== glutathione transferase (GSTU58) in Glycine max [I1N2P4] ==

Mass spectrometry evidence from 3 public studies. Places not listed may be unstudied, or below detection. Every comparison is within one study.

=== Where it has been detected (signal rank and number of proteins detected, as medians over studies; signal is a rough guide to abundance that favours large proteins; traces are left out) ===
  alternative protein food: rank 660 of 4300 (1 study)
  seed: rank 1300 of 3500 (1 study)
  leaf: rank 2700 of 7200 (1 study)